# TGFBR3, Transforming growth factor beta receptor type 3 in Homo sapiens [Q03167]

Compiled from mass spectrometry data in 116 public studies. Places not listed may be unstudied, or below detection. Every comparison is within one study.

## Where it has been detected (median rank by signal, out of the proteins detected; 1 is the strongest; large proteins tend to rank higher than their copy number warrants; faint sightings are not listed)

amniotic fluid | #310 of 1700 (2 studies, 240 to 370)
cerebrospinal fluid | #450 of 1000 (15 studies, middle half 400 to 530)
surgical drain fluid | #730 of 1700 (1 study)
soleus muscle | #1400 of 5800 (1 study)
follicular fluid | #590 of 980 (1 study)
aqueous humor | #830 of 1500 (2 studies, 550 to 1100)
kidney organoids | #1400 of 4200 (1 study)
D283 Med cells | #2300 of 9600 (1 study)
urine | #1100 of 2200 (4 studies, 860 to 1600)
glomeruli | #1500 of 4000 (2 studies, 1100 to 1800)
pancreatic β-like cell spheroids | #1200 of 2400 (1 study)
lentoid bodies | #2500 of 8700 (1 study)
NCI-H838 cells | #1700 of 3100 (1 study)
sperm | #2500 of 6800 (2 studies, 450 to 4600)
glomerulus | #1700 of 2900 (2 studies, 1100 to 2300)
HepG2 cells | #2900 of 7700 (13 studies, middle half 2400 to 3700)
skin fibroblasts | #2300 of 3900 (4 studies, 1700 to 4000)
SCC13 cells | #2400 of 4400 (1 study)
granulosa cells | #2600 of 4600 (2 studies, 1400 to 3800)
HT-1080 cells | #3800 of 8200 (1 study)
CD4+CCR6+ T cells | #3000 of 5000 (1 study)
placenta barrier model | #3600 of 7000 (1 study)
embryoid bodies | #3100 of 4700 (1 study)
LM2 cells | #4100 of 7400 (1 study)
breast | #4100 of 7300 (1 study)
fibroblasts | #4200 of 7600 (1 study)
1321N1 cells | #5000 of 11000 (1 study)
midbrain organoids | #3900 of 6300 (1 study)
MDA-MB-231 cells | #4800 of 9400 (1 study)
thoracic aorta | #4100 of 6800 (1 study)
choroid plexus organoids | #4100 of 6300 (1 study)
mesenchymal stem cells | #4300 of 6300 (1 study)
SK-MEL-28 cells | #5600 of 11000 (1 study)
pancreatic islets | #4500 of 6900 (1 study)
RC-K8 cells | #4800 of 7800 (1 study)
Huh7 cells | #5400 of 9100 (2 studies, 4100 to 6700)
HEK293 cells | #5900 of 8900 (3 studies, 4100 to 7600)

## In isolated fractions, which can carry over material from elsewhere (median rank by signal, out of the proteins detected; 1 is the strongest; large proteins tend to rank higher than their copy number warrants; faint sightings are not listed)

HEK293 cells, culture medium | #130 of 1300 (1 study)
JEG-3 cells, extracellular vesicles | #190 of 1600 (1 study)
JEG-3 cells, extracellular vesicles (Homo sapiens with Zika virus) | #200 of 1600 (1 study)
PANC-1 cells, cell surface | #200 of 1400 (1 study)
MIA PaCa-2 cells, culture medium | #330 of 1900 (2 studies, 200 to 460)
cerebrospinal fluid, extracellular vesicles | #290 of 1300 (1 study)
MIA PaCa-2 cells, cell surface | #300 of 1300 (1 study)
pancreatic stellate cells, cell surface | #350 of 1800 (1 study)
adipocytes, culture medium | #360 of 1600 (1 study)
cerebrospinal fluid, bead-enriched fraction | #360 of 1500 (1 study)
colorectal cancer organoids, culture medium | #580 of 3700 (1 study)
blood plasma, depleted of abundant proteins | #510 of 2600 (2 studies, 480 to 550)
WI-26 fibroblasts, culture medium | #530 of 2000 (1 study)
A549 cells, early endosomes (Homo sapiens with Influenza A virus) | #1900 of 7400 (1 study)

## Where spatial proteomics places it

plasma membrane | HEK293 cells, SGBS preadipocytes
cytosol (UniProt gives cell membrane and secreted) | NCI-H2009 cells
mitochondrion (UniProt gives cell membrane and secreted) | SGBS adipocytes

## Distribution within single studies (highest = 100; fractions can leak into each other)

BT-549 cells 100, HCC1937 cells 62, SK-BR-3 cells 42, HCC1187 cells 39, down to MCF7 cells 26

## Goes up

IFN-beta deltaS13 10x vs mock [human A549 lung epithelial cells carrying an ISG15-promoter Renilla reporter (AIR cells)]: 1.7× (n=3)
3D culture vs 2D culture [human C3A hepatocellular carcinoma cells]: 3.8× (n=3)
microsatellite stable colorectal cancer vs healthy colon [newly synthesized secreted proteins in culture medium of patient-derived colon organoids]: 5× (n=3)
STM METTL3 inhibitor vs DMSO [secreted proteins in conditioned medium of cultured human cells]: 1.5× (n=4)
conversion into adipocyte-like cells vs non-converted fibroblasts [normal human dermal fibroblasts cultured in vitro]: 3.7× (n=6)
TM9SF2 knockdown vs non-targeting shRNA control [human H460 lung cancer cells]: 1.6× (n=3)
LYSET knockout vs wild type [lysosomes purified from human HEK293T cells]: 3.3× (n=3)
1 mM FAC vs untreated [human Huh7 hepatoma cells]: 1.6× (n=4)
10 mM FAC vs untreated [human Huh7 hepatoma cells]: 3.5× (n=4)
1 mM FAC with copper vs untreated [human Huh7 hepatoma cells]: 2× (n=4)
10 mM FAC with copper vs untreated [human Huh7 hepatoma cells]: 3.1× (n=4)
replicative senescent vs proliferative [NP-40-insoluble fraction of human IMR90 lung fibroblasts]: 1.6× (n=4)
replicative senescent vs proliferative [NP-40-soluble fraction of human IMR90 lung fibroblasts]: 1.7× (n=4)
replicative senescent vs proliferative, both ATP-supplemented [NP-40-soluble fraction of human IMR90 lung fibroblasts]: 1.7× (n=4)
DMAG-17 (3 days) vs untreated [proliferative early-passage human IMR90 lung fibroblasts]: 4.5× (n=3)
hydrogen peroxide (2 h, lysed 24 h later) vs untreated [proliferative early-passage human IMR90 lung fibroblasts]: 2.6× (n=3)
induced hepatocytes vs iPSCs, both control [induced hepatocytes differentiated from human iPSCs in culture vs human induced pluripotent stem cells]: quantified only in iHep control (n=5)
day 2 vs day 0 of neuronal differentiation [H9 human embryonic stem cells differentiating into induced neurons by NGN2 induction]: 1.3× (n=2)
ATP6V1E1 knockdown vs non-targeting control [lysosomes isolated by Lyso-IP from human K562 CRISPRi cells (total lysosomal extract)]: 2.8× (n=3)
day 18 vs day 14 of differentiation [iPSC-derived human kidney organoids, cellular fraction]: quantified only in day 18 (n=3)
day 2 vs day 0 of adipogenic induction, no inhibitor [human mesenchymal stem cells during induced adipogenic differentiation]: 2.6× (n=3)
EZH2 inhibitor vs DMSO [human SU-DHL-6 diffuse large B cell lymphoma cells]: 1.7× (n=4)
DOT1L inhibitor plus EZH2 inhibitor vs DMSO [human SU-DHL-6 diffuse large B cell lymphoma cells]: 1.6× (n=4)
2% DMSO vs N2B27 medium without DMSO [human naive pluripotent stem cells differentiated in 2D culture toward trophectoderm]: 2.3×

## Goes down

about 26 weeks vs about 20 weeks of gestation [albumin-depleted amniotic fluid from pregnant women]: 1.4× (n=7)
about 31-33 weeks vs about 20 weeks of gestation [albumin-depleted amniotic fluid from pregnant women]: 2× (n=7)
about 31-33 weeks vs about 26 weeks of gestation [albumin-depleted amniotic fluid from pregnant women]: 1.4× (n=7)
term vs second trimester gestation [extracellular vesicles isolated from human amniotic fluid]: 2.8× (n=6)
triple-negative breast tumor vs matched adjacent non-tumor tissue [surgically resected breast tissue from patients with triple-negative breast cancer]: 13× (n=9)
subarachnoid hemorrhage vs control [cerebrospinal fluid from human patients]: 1.5× (n=4)
HSV-1 infection 36 h vs 0 h [human gingival fibroblasts cultured in vitro]: 1.9× (n=3)
HSV-1 infection 48 h vs 0 h [human gingival fibroblasts cultured in vitro]: 1.6× (n=3)
HSV-1 infection 72 h vs 0 h [human gingival fibroblasts cultured in vitro]: 1.6× (n=3)
AAV5 triple transfection (72 h) vs mock transfection [human FreeStyle 293-F (HEK293) suspension cells]: 2.9× (n=3)
doxycycline-induced AFG3L2 E408Q vs uninduced (DMSO) [human HEK cells with inducible His-tagged AFG3L2]: 2× (n=5)
doxycycline-induced SPG7 E409Q vs uninduced (DMSO) [human HEK cells with inducible His-tagged SPG7]: 3× (n=5)
MG132 vs DMSO in cysteine-free medium [human HEK293T cells]: 2× (n=4)
MLN4924 vs DMSO in cysteine-free medium [human HEK293T cells]: 2.2× (n=4)
diclofenac plus interleukin-6 vs interleukin-6 alone [human HepG2 hepatoma cells]: 1.9× (n=3)
diclofenac vs DMSO vehicle [human HepG2 hepatoma cells]: 1.6× (n=3)
Inflachromene (5 days) vs untreated [proliferative early-passage human IMR90 lung fibroblasts]: 3.5× (n=3)
day 6 vs day 0 of neuronal differentiation [H9 human embryonic stem cells differentiating into induced neurons by NGN2 induction]: 1.5× (n=2)
day 8 vs day 0 of neuronal differentiation [H9 human embryonic stem cells differentiating into induced neurons by NGN2 induction]: 1.4× (n=2)
day 10 vs day 0 of neuronal differentiation [H9 human embryonic stem cells differentiating into induced neurons by NGN2 induction]: 1.5× (n=2)
day 12 vs day 0 of neuronal differentiation [H9 human embryonic stem cells differentiating into induced neurons by NGN2 induction]: 1.6× (n=2)
iPSC 201B7 vs parental dermal fibroblasts [human induced pluripotent stem cells 201B7 vs human dermal fibroblasts HDF1388 in culture]: quantified only in Fibroblasts (n=3)
erdafitinib-resistant vs parental [human JMSU1 bladder cancer cells]: 8.6× (n=3)
hypoxia (1% O2, 48 h) then 5-day normoxic recovery vs normoxia at day 25 [iPSC-derived kidney organoids at day 25 of differentiation]: 2.2× (n=4)
day 34 vs day 22 of differentiation [kidney organoids differentiated from human induced pluripotent stem cells]: 33× (n=3)
IFN-γ (24 h) vs no IFN-γ, both with PTP4A1 siRNA [human NCI-H1944 lung adenocarcinoma cells]: 1.4× (n=3)
500 nM brequinar (7 days) vs DMSO [human PaTu-8902 pancreatic cancer cells]: 1.3× (n=3)
5 uM brequinar (7 days) vs DMSO [human PaTu-8902 pancreatic cancer cells]: 3.2× (n=3)
5 uM brequinar (24 h) vs DMSO [human PaTu-8988T pancreatic cancer cells]: 2.4× (n=3)
rosiglitazone vs DMSO (8 days) [in vitro differentiated human SGBS adipocytes]: 1.6× (n=3)
10 µM TBBPA vs DMSO (8 days) [in vitro differentiated human SGBS adipocytes]: 2.1× (n=4)
10 µM TCBPS vs DMSO (8 days) [in vitro differentiated human SGBS adipocytes]: 1.5× (n=4)

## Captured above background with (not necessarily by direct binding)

anti-PD-L1 proximity biotinylation pull-down vs IgG1 isotype control [streptavidin pull-downs of surface proximity-biotinylated proteins from human BLM melanoma cells]: 3.3× (n=3)
anti-gH IP of cells with wild-type gO virions vs uninfected cells [anti-gH immunoprecipitates from human TIME microvascular endothelial cells]: quantified only in WT virions (n=3)

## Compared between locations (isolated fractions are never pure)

late vs early endosomes, infected without amphotericin B [Homo sapiens A549 cells]: 1.8× lower (n=3)
extracellular vesicles vs input CSF [Homo sapiens cerebrospinal fluid]: 2.6× higher (n=2, technical repeats)
supermeres vs extracellular vesicle pellet, 2D culture [conditioned medium of human DiFi colorectal cancer cells]: quantified only in Supermere 2D (n=3)
supermeres vs extracellular vesicle pellet, 3D culture [conditioned medium of human DiFi colorectal cancer cells]: quantified only in Supermere 3D (n=3)
RS4;11 B-ALL cells vs EBV B lymphoblastoid cells [Homo sapiens cell surface]: quantified only in EBV B cells (n=3)